**Mus musculus Gps1 – COP9 signalosome complex subunit 1 (entries 1 to 206 of 412)**

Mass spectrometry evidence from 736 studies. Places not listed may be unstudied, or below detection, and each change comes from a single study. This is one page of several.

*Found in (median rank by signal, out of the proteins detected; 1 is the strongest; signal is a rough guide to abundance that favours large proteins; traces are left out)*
  germinal vesicle oocytes; no. 250 of 3800 (2 studies, 250 to 260)
  midbrain; no. 300 of 5100 (1 study)
  oocytes and preimplantation embryos; no. 220 of 2600 (1 study)
  late 2-cell embryo; no. 350 of 5200 (2 studies, 290 to 410)
  late 1-cell embryo; no. 390 of 5200 (2 studies, 350 to 430)
  oocytes; no. 250 of 2000 (8 studies, middle half 170 to 360)
  8-cell embryo; no. 250 of 1900 (4 studies, 140 to 420)
  MII oocytes; no. 350 of 3800 (4 studies, 260 to 440)
  metaphase II oocytes; no. 230 of 1600 (1 study)
  2-cell embryo; no. 250 of 1800 (2 studies, 240 to 250)
  1-cell embryo; no. 270 of 2000 (2 studies, 250 to 290)
  4-cell embryo; no. 260 of 1700 (4 studies, 140 to 400)
  full-grown oocytes; no. 360 of 3200 (2 studies, 260 to 460)
  morula; no. 380 of 2400 (4 studies, 160 to 500)
  nucleus pulposus; no. 500 of 4300 (1 study)
  cardiac outflow tract; no. 650 of 6200 (1 study)
  cortical astrocytes; no. 730 of 6500 (1 study)
  N9 microglia; no. 740 of 6300 (1 study)
  mini-oocytes; no. 740 of 6000 (1 study)
  somites; no. 820 of 7500 (1 study)
  NSC-34 cells; no. 750 of 6300 (1 study)
  embryo; no. 700 of 5400 (2 studies, 360 to 1000)
  anterior presomitic mesoderm; no. 840 of 7500 (1 study)
  primary neurons; no. 950 of 9200 (1 study)
  posterior presomitic mesoderm; no. 870 of 7400 (1 study)
  spermatocytes; no. 860 of 7000 (1 study)
  B16-F10 cells; no. 890 of 7400 (1 study)
  MH22a cells; no. 840 of 6300 (1 study)
  rectus femoris muscle; no. 560 of 2700 (1 study)
  pericytes; no. 790 of 5000 (1 study)
  LM3 cells; no. 850 of 5800 (1 study)
  C2C12 cells; no. 880 of 6100 (2 studies, 810 to 960)
  activated CD4+ T cells; no. 780 of 4600 (2 studies, 540 to 1000)
  kidney glomerulus; no. 1100 of 8800 (1 study)
  pancreatic epithelial cells; no. 850 of 5400 (1 study)
  Pfa1 cells; no. 750 of 4100 (1 study)
  round spermatids; no. 930 of 6100 (2 studies, 780 to 1100)
  testis; no. 890 of 5500 (8 studies, middle half 820 to 1000)
  right atrium; no. 890 of 5500 (2 studies, 810 to 960)
  forebrain excitatory neurons; no. 840 of 4700 (1 study)
  left atrium; no. 900 of 5300 (2 studies, 830 to 970)
  MEF cells; no. 890 of 5100 (1 study)
  lens; no. 690 of 3100 (2 studies)
  tendon; no. 750 of 3600 (1 study)
  lens fiber cells; no. 600 of 2300 (1 study)
  head; no. 970 of 5800 (1 study)
  spinal cord neural stem cells; no. 940 of 5400 (1 study)
  neocortex; no. 920 of 5100 (1 study)
  LLC cells; no. 970 of 5500 (1 study)
  NIH-3T3 cells; no. 890 of 4600 (8 studies, middle half 790 to 1100)
  lung tumor; no. 940 of 5000 (2 studies, 830 to 1000)
  thymus; no. 1200 of 7800 (3 studies, 940 to 1300)
  mIMCD-3 cells; no. 960 of 5100 (2 studies, 790 to 1100)
  cortical neurons (Mus musculus with West Nile virus); no. 940 of 4800 (1 study)
  activated B cells; no. 1200 of 7800 (2 studies, 1100 to 1300)
  blastocyst; no. 880 of 4200 (5 studies, 550 to 1100)
  thalamus; no. 990 of 5200 (2 studies)
  soleus muscle; no. 940 of 4500 (6 studies, 480 to 1400)
  hippocampal neurons; no. 1200 of 7300 (2 studies, 880 to 1500)
  immortalized macrophages; no. 830 of 3400 (2 studies, 540 to 1100)
  triceps brachii muscle; no. 640 of 2000 (1 study)
  cultured hippocampal neurons; no. 960 of 4400 (1 study)
  blood progenitor cells; no. 1300 of 8300 (1 study)
  cultured microglia; no. 1200 of 7000 (1 study)
  corpus callosum; no. 1000 of 5100 (2 studies, 940 to 1100)
  embryo head; no. 1200 of 7400 (1 study)
  gastruloids; no. 1000 of 5000 (1 study)
  inhibitory forebrain neurons; no. 890 of 3800 (1 study)
  retinal progenitor cells; no. 1000 of 4700 (1 study)
  dorsal root ganglion; no. 1300 of 7900 (3 studies, 980 to 1400)
  cortex; no. 940 of 4200 (3 studies, 940 to 1500)
  extensor digitorum longus muscle; no. 850 of 3400 (2 studies, 760 to 940)
  cortical cultures; no. 950 of 4200 (1 study)
  glomeruli; no. 1500 of 9700 (1 study)
  bEnd.3 cells; no. 1100 of 5300 (2 studies, 970 to 1200)
  brain; no. 1000 of 5000 (44 studies, middle half 870 to 1200)
  neural retina; no. 1200 of 6200 (2 studies, 910 to 1400)
  podocytes; no. 1100 of 5500 (2 studies, 1000 to 1200)
  MutuDC cells; no. 1200 of 6400 (1 study)
  pluripotent stem cells; no. 1300 of 7000 (1 study)
  neural progenitor cells; no. 730 of 2400 (3 studies, 620 to 760)
  tail tendon; no. 730 of 2300 (1 study)
  retina; no. 850 of 3100 (15 studies, middle half 770 to 1200)
  embryonic cerebral cortex; no. 1200 of 6200 (2 studies, 920 to 1500)
  B16 cells; no. 1200 of 5600 (1 study)
  pancreatic cancer organoids; no. 1100 of 5100 (1 study)
  cancer-associated fibroblasts; no. 1200 of 5500 (1 study)
  MPC3 cells; no. 790 of 2500 (1 study)
  cortical cultures (Mus musculus with Human alphaherpesvirus 1); no. 1000 of 4100 (1 study)
  skin fibroblasts; no. 1200 of 5400 (1 study)
  neuroblastoma tumor; no. 1500 of 8200 (2 studies, 860 to 2100)
  embryonic stem cells; no. 1100 of 4900 (26 studies, middle half 1000 to 1300)
  Neuro-2a cells; no. 1200 of 5200 (4 studies, 810 to 2800)
  hypothalamus; no. 1000 of 3900 (9 studies, middle half 910 to 1100)
  ovary; no. 1400 of 6900 (2 studies, 1100 to 1600)
  brainstem; no. 1200 of 5000 (2 studies, 1100 to 1200)
  CD4+ T cells; no. 1300 of 6600 (8 studies, middle half 1200 to 1600)
  sciatic nerve; no. 1300 of 6400 (5 studies, 740 to 1700)
  glomerulus; no. 1200 of 5100 (4 studies, 770 to 3100)
  cortical neurons; no. 1200 of 5200 (8 studies, middle half 920 to 1700)
  right ventricle; no. 1100 of 4800 (4 studies, 950 to 2000)
  CLU177 cells; no. 1100 of 4100 (1 study)
  striatum; no. 1200 of 5400 (8 studies, middle half 950 to 1400)
  colon (Mus musculus with Citrobacter rodentium); no. 1100 of 4700 (1 study)
  circle of Willis; no. 1100 of 4000 (1 study)
  olfactory bulb; no. 1000 of 3600 (3 studies, 760 to 1900)
  hippocampus; no. 1100 of 4300 (42 studies, middle half 960 to 1300)
  preosteoclasts; no. 1300 of 5600 (1 study)
  diaphragm; no. 1300 of 6100 (1 study)
  muscle; no. 1000 of 3500 (2 studies, 890 to 1100)
  neural stem cells; no. 1000 of 3600 (4 studies, 720 to 1200)
  CD8+ T cells; no. 1400 of 6500 (15 studies, middle half 1100 to 1700)
  leukemia stem cells; no. 1400 of 6100 (2 studies, 1300 to 1400)
  microglia; no. 1300 of 5600 (10 studies, middle half 1200 to 1500)
  gastric epithelial cells; no. 1200 of 4400 (1 study)
  frontal cortex; no. 1100 of 4200 (3 studies, 880 to 1200)
  lymph node T cells; no. 1500 of 7000 (1 study)
  Th2 cells; no. 1500 of 7200 (2 studies, 1300 to 1700)
  cytotoxic T cells; no. 1400 of 6600 (5 studies, 1100 to 1600)
  muscle stem cells; no. 1400 of 5900 (2 studies, 1300 to 1400)
  embryonic fibroblasts; no. 1300 of 5000 (25 studies, middle half 910 to 1500)
  preCFU-E bone marrow progenitors; no. 1200 of 4400 (1 study)
  cerebrospinal fluid; no. 950 of 2800 (1 study)
  kidney medullary cells; no. 1200 of 4200 (1 study)
  gastrocnemius muscle; no. 1000 of 3100 (6 studies, 890 to 1400)
  tenocytes; no. 1400 of 6200 (1 study)
  spinal cord macrophages; no. 1700 of 8400 (1 study)
  Hoxb8-FL cells; no. 930 of 2600 (1 study)
  CT26 cells; no. 840 of 2100 (1 study)
  pancreas; no. 1600 of 7400 (2 studies, 1200 to 1900)
  thoracic aorta; no. 1600 of 7900 (1 study)
  heart left ventricle; no. 1100 of 3500 (4 studies, 880 to 1500)
  pancreatic islets; no. 1400 of 5900 (5 studies, 1100 to 1700)
  NCU10K cells; no. 1100 of 3600 (1 study)
  small cell lung cancer cells; no. 1400 of 5700 (1 study)
  MIN6 cells; no. 1400 of 5600 (2 studies, 540 to 2300)
  induced regulatory T cells; no. 1200 of 3800 (1 study)
  peritoneal mast cells; no. 1300 of 4700 (1 study)
  Hepa 1-6 cells; no. 1500 of 6100 (2 studies, 1300 to 1600)
  submandibular gland; no. 1200 of 3900 (1 study)
  bone marrow-derived macrophages; no. 1400 of 5600 (10 studies, middle half 1300 to 1800)
  cortico-hippocampal neurons; no. 1200 of 3800 (1 study)
  Ba/F3 cells; no. 1300 of 4900 (3 studies, 960 to 1400)
  spleen B cells; no. 1500 of 5900 (2 studies, 1300 to 1600)
  spinal cord; no. 1100 of 3300 (5 studies, 580 to 1400)
  spleen; no. 1600 of 6600 (11 studies, middle half 1300 to 1800)
  cerebral cortex; no. 1300 of 4500 (15 studies, middle half 1200 to 1600)
  BMA3.1A7 cells; no. 1400 of 5500 (1 study)
  forebrain; no. 1300 of 4700 (2 studies, 1200 to 1400)
  prefrontal cortex; no. 1400 of 5600 (4 studies, 640 to 1600)
  lung adenocarcinoma cells; no. 1400 of 5500 (1 study)
  lung fibroblasts; no. 1600 of 7100 (1 study)
  activated splenocytes; no. 1400 of 5000 (1 study)
  intestinal organoids; no. 1400 of 5300 (2 studies, 1000 to 1800)
  distal colon; no. 1500 of 6000 (1 study)
  BV-2 cells; no. 1500 of 6100 (4 studies, 1100 to 2000)
  peritoneal macrophages; no. 1600 of 6800 (1 study)
  bone marrow pro/pre-B cells; no. 1300 of 4200 (1 study)
  AML12 cells; no. 1300 of 4100 (3 studies, 1000 to 1800)
  fibroblasts; no. 1600 of 6400 (2 studies, 1000 to 2200)
  spleen T cells; no. 1200 of 3300 (1 study)
  cone photoreceptors; no. 670 of 1100 (1 study)
  heart; no. 1300 of 4300 (24 studies, middle half 1200 to 1600)
  ventral tegmental area; no. 1100 of 3200 (1 study)
  calvarial osteoblasts; no. 1400 of 4800 (1 study)
  cerebellum; no. 1200 of 3600 (11 studies, middle half 1100 to 1300)
  gonadal adipose tissue; no. 1600 of 6400 (1 study)
  ileum; no. 1600 of 6100 (1 study)
  GT1-7 cells; no. 1200 of 3700 (1 study)
  T-cell blasts; no. 1300 of 4100 (1 study)
  intestinal epithelial cells; no. 1700 of 7300 (1 study)
  kidney tubules; no. 1600 of 6100 (2 studies)
  proximal colon; no. 1600 of 5900 (1 study)
  skeletal muscle; no. 1200 of 3500 (14 studies, middle half 790 to 1400)
  C2C12 myotubes; no. 1300 of 3700 (4 studies, 1000 to 1600)
  dentate gyrus; no. 1400 of 4700 (1 study)
  lung; no. 1600 of 5700 (18 studies, middle half 1300 to 2000)
  muscle satellite cells; no. 1100 of 2700 (1 study)
  flexor digitorum brevis muscle; no. 840 of 1700 (1 study)
  preMegE bone marrow progenitors; no. 1300 of 4200 (1 study)
  RAW264.7 cells; no. 1500 of 5300 (3 studies, 1300 to 2000)
  paw skin; no. 1700 of 6900 (2 studies, 1500 to 2000)
  hematopoietic progenitor cells; no. 1700 of 6600 (1 study)
  naive CD4+ T cells; no. 1200 of 3500 (4 studies, 990 to 1800)
  iKras PDAC cells; no. 1500 of 5100 (1 study)
  stomach; no. 1900 of 7700 (3 studies, 1600 to 1900)
  primary myoblasts; no. 1500 of 5000 (2 studies, 1100 to 2000)
  alveolar type 2 cells; no. 1300 of 3700 (1 study)
  adipose tissue; no. 1700 of 6500 (1 study)
  blood myeloid cells; no. 1700 of 6000 (1 study)
  left ventricle; no. 1500 of 4700 (6 studies, 960 to 1800)
  spermatogonia; no. 1700 of 5900 (2 studies, 990 to 2300)
  Hoxb8 progenitor cells; no. 1500 of 4800 (1 study)
  IMG microglial cells; no. 1900 of 7700 (2 studies, 1700 to 2100)
  intestine; no. 1900 of 7600 (3 studies, 1700 to 3100)
  subcutaneous adipose tissue; no. 1700 of 6200 (2 studies, 1300 to 2100)
  rod photoreceptors; no. 720 of 1100 (1 study)
  kidney abscess (Mus musculus with Staphylococcus aureus); no. 1000 of 2100 (1 study)
  cardiomyocytes; no. 1400 of 3900 (2 studies, 1000 to 1700)
  kidney; no. 1700 of 5700 (21 studies, middle half 1500 to 1900)
  ML-1 cells; no. 1900 of 7000 (1 study)
  prostate; no. 1200 of 3100 (2 studies, 1200 to 1300)
  CGR8 cells; no. 1700 of 6000 (1 study)
  bone marrow; no. 1800 of 6200 (3 studies, 1300 to 1900)
  brown adipose tissue; no. 1500 of 4700 (8 studies, middle half 1300 to 1900)
  sublingual gland; no. 1400 of 3900 (1 study)